Title: Proteome of the patient-derived human DIPG cell culture SU-DIPG58 (rows 1–475 of 3802)

SU-DIPG58 is a patient-derived culture of diffuse intrinsic pontine glioma, a highly aggressive childhood brainstem tumour. It was expanded in serum-free tumour stem medium with EGF, FGF and PDGF. After peptide–HLA complexes were captured from the lysate by immunoaffinity, the remaining proteins were measured by label-free mass spectrometry.

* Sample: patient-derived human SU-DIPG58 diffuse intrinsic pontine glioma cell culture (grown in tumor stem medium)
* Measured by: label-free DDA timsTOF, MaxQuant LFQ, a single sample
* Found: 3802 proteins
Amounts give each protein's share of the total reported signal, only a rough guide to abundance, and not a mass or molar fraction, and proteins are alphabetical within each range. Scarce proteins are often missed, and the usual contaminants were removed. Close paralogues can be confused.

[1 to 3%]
ACTG1; ENO1; GAPDH; MDH2; MIF; TUBB2B.

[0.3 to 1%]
ALDOA; ATP5F1B; EEF1A1/EEF1A1P5; GSTP1; H1-4; H2AC14/H2AC12/H2AC11/…; H2BC9/H2BC18/H2BC14/…; HSP90AA1; HSP90B1; HSPA5; HSPA8; HSPB1; HSPD1; HSPE1.
LMNA; NPM1; PDIA6; PFN1; PGK1; PKM; PPIA; RAN; RPSA; SLC25A6; TPI1; TUBA1A; TUBA1B; TUBB.
TUBB4B; VIM.

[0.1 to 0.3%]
ACAT1; ACTB; ACTN4; AHNAK; AKR1A1; ALDH3A2; ANXA5; ATP5F1A; ATP5MF; ATP5MG; ATP5PO; CALR; CANX; CAPS; CBR1; CCT2; CCT3; CFL1; CKAP4; CKB; CLIC1; CLTC; CS; CSE1L; CTSD; CYB5R3; CYCS; DDX39B.
DLD; EEF1D; EEF1G; EEF2; EIF4A1; EIF5A/EIF5AL1; FABP7; FTO; GAA; GANAB; GLUD1; GOT2; GPD2; GPI; GSN; H1-0; H2AC21; H3-3A; H4C1; HADH; HADHA; HADHB; HDGF; HIBADH; HMGB1; HNRNPA1/HNRNPA1L2; HNRNPA2B1; HNRNPD.
HNRNPH1; HNRNPK; HNRNPL; HNRNPU; HSP90AB1; HSP90AB2P; HSPA9; HYOU1; IDH2; LDHB; LGALS1; LRRC59; MACF1; MFGE8; MGST3; MRTO4; MSN; MTHFD1; NCL; NIPSNAP1; NME1; NME2/NME2P1; NONO; P4HB; PA2G4; PCBP1; PDIA3; PDIA4.
PGAM1; PHB1; PHB2; PLOD1; PLOD3; PPIB; PRDX1; PRDX2; PRDX3; PRDX4; PRDX6; PRKCSH; PTBP1; PYGL; RHOA; RPL11; RPL17; RPL18; RPL23A; RPL3; RPL32; RPL4; RPL5; RPL6; RPL7; RPL7A; RPLP0/RPLP0P6; RPLP1.
RPN1; RPS10; RPS17; RPS26/RPS26P11; RPS27A; RPS7; SERPINH1; SHMT2; SLC25A1; SLC25A13; SLC25A3; SLC3A2; SNRPD3; SRSF3; STMN1; TAGLN2; TKT; TUFM; TXN; TXNDC5; UBA1; UCHL1; UQCRC1; UQCRC2; VCP; VDAC1; VDAC2; WARS1.
XRCC5; XRCC6; YWHAE; YWHAZ.

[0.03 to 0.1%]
ACAA2; ACADVL; ACO2; ACOT7; ACTN1; ACTR3; AGRN; AHCY; AIMP2; AK2; ALDH7A1; ALDOC; ANP32B; ANXA1; ANXA2/ANXA2P2; APEX1; APMAP; APRT; ARHGDIA; ARPC3; ARPC4; ATIC; ATP1A1; ATP5F1C; ATP5MJ; ATP5PB; ATP5PD.
BLVRA; C1QBP; CAD; CALU; CAND1; CAPZA1; CBX3; CCT4; CCT5; CCT6A; CCT7; CCT8; CD63; CD81; CNPY2; COL2A1; CPNE1; CRYAB; CSPG4; CTSB; CTSC; CYC1; DDOST; DDT/DDTL; DDX17; DHCR7; DHX9.
DLAT; DLST; DPYSL2; DYNC1H1; ECH1; ECHS1; EEF1B2; EIF3D; EPHX1; ERH; ERO1A; ERP29; ESD; ESYT1; ETFA; FAM162A; FASN; FEN1; FKBP10; FKBP4; FLNA; FLNB; FSCN1; FTL; FUS; GARS1; GDI1.
GDI2; GGH; GMPS; GOLT1B; GSTM1; GSTO1; GTF2I; H1-10; H2BC17/H2BC21/H2BC3; HDAC2; HDHD5; HEXA; HIBCH; HK1; HMGB2; HNRNPAB; HNRNPC; HNRNPM; HNRNPR; HSD17B10; HSD17B12; HSPA1B/HSPA1A; IARS1; IARS2; IDH1; IGF2BP2; IGF2BP3.
ILF2; ILF3; IMPDH2; IQGAP1; ITGB1; KHSRP; KPNB1; LAMB1; LAMP1; LAMP2; LARS1; LDHA; LGALS3; LGALS3BP; LRPPRC; MATR3; MCCC2; MDH1; MELTF; MOGS; MT-ATP6; MTCH2; MYL6; NACA; NAP1L1; NAXE; NCOR1.
NDRG1; NDUFA13; NDUFA9; NDUFS8; NDUFV2; NIPSNAP2; NNT; NQO1; NUTF2; OLA1; P4HA1; PABPC1; PAICS; PAPSS1; PARK7; PARP1; PCBP2; PCK2; PCYOX1; PDCD6; PDHB; PEBP1; PEPD; PGD; PGRMC2; PHGDH; PLEC.
PLIN3; PPA1; PPA2; PPM1G; PPT1; PRCP; PRDX5; PRKDC; PRP4K; PSMA6; PSMB1; PSMB2; PSMB5; PSMC3; PSMD3; PSMD7; PTMA; PYCR1; PYCR2; PYGB; RAB1A; RAB5C; RAB6A; RAB7A; RACK1; RBBP4; RCC2.
RCN1; RNASEH2B; RNH1; RO60; RPL10A; RPL12; RPL13; RPL14; RPL15; RPL18A; RPL19; RPL21; RPL24; RPL26; RPL27; RPL27A; RPL28; RPL29; RPL30; RPL34; RPL35; RPL36; RPL38; RPL8; RPL9; RPLP2; RPN2.
RPS12; RPS13; RPS15; RPS15A; RPS16; RPS18; RPS19; RPS2; RPS21; RPS23; RPS24; RPS27; RPS3; RPS3A; RPS4X; RPS5; RPS8; RPS9; RRBP1; RTN4; RUVBL1; S100A11; S100A4; S100B; SCARB2; SEC23A; SEPTIN2.
SERBP1; SERPINE2; SET/SETSIP; SF1; SF3B2; SFPQ; SFXN1; SLC25A11; SLC25A5; SND1; SNRPE; SNRPF; SNRPN/SNRPB; SOD1; SOD2; SRP14; SRSF1; SRSF2; SSB; SSBP1; SSR1; SSR4; STIP1; STOML2; SUMO2; TALDO1; TARDBP.
TCP1; TECR; TLN1; TMCO1; TMED10; TMED9; TMEM109; TMEM33; TMPO; TOMM40; TPP1; TRAP1; TRIM28; TSPO; TUBB3; U2AF1/U2AF1L4; UBE2V1; UGGT1; UGP2; UQCRB; UQCRQ; USP7; VARS1; VDAC3; YWHAG.

Glycolytic enzymes (GAPDH, enolase, triosephosphate isomerase, aldolase A, pyruvate kinase, PGK1) and ER chaperones (BiP, endoplasmin, calreticulin, PDIA3 and PDIA6) feature strongly near the top. Histones rank lower here than in several other DIPG cultures.